# Metabolites in cultured mouse induced pluripotent stem cells (young group), negative-mode LC-MS

Induced pluripotent stem cells are somatic cells reprogrammed to an embryonic-like pluripotent state. Mouse iPSCs from the group labelled young were scraped from plates in cold PBS, snap-frozen and profiled by untargeted reversed-phase LC-MS on an Orbitrap in negative ion mode. The study belongs to a comparison with iPSCs labelled aged and with embryonic stem cells.

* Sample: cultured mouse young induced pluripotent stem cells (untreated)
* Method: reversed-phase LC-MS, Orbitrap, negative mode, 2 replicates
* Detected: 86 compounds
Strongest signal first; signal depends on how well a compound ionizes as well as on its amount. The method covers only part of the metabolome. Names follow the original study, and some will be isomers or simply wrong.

Glutamic acid; Hypoxanthine; N-Acetylaspartic acid; Xanthine; Malic acid; Aspartic acid; Glucose or Fructose; Inosine; Uracil; Histidine; Glutamine; Glutathione; Citric acid; Arginine; Methionine; Glyceraldehyde or Lactic acid; Threonine or Homoserine; AMP; Succinic acid; Glyceric acid; Isocitric acid; Asparagine; Cytidine; Tryptophan; N-Acetylmannosamine; Uridine; Tyrosine; Guanosine.
ADP; N-Acetylneuraminic acid; Pyroglutamic acid; LPE 18:0; Arachidonic acid; Gluconic acid or Gulonolactone; UMP; CMP; Docosahexaenoic acid; N-Acetylalanine; LPE 18:1; Taurine; LPE 16:0; Creatine; Guanine; Glucuronic acid or Glucuronolactone or Galacturonic acid; LPC 18:1; Hexose; Ribose 5-phosphate or Ribulose 5-phosphate; LPE P-18:1; 2-Phosphoglyceric acid; Valine; N-Acetylglutamic acid; Sarcosine or beta-Alanine; Dihydroxyacetone phosphate; LPE 20:4; Isoleucine; Orotic acid.
Cystathionine; 4-Hydroxybenzaldehyde; Glyceraldehyde; N-Acetylhexosamine; 4-Methyl-2-oxopentanoic acid; Fumaric acid; Cysteinylglycine; Cysteinesulfinic acid; Cysteine; 3-Methyladipic acid; Uric acid; Nicotinamide; 5-Aminolevulinic acid; Dihydroorotic acid; UDP; Adenine; S-Adenosylhomocysteine; N-Methylglutamic acid; 3-Methyl-2-oxovaleric acid; Pyridoxal; Proline; 3-Hydroxy-3-methylglutaric acid; dCMP; Thymidine monophosphate; Pyridoxine; Linoleic acid; LPE 22:6; N-Acetylaspartylglutamic acid.
3-Hydroxydecanoic acid; Deoxycytidine.

Glutamate, aspartate and malate rank high, and so do the purine breakdown products hypoxanthine, xanthine and inosine. N-acetylaspartate also ranks near the top, which is more typical of neural tissue than of many cultured cells. Negative-mode signal depends on how readily each compound ionizes, and some features such as 'Glyceraldehyde or Lactic acid' could not be assigned to a single compound.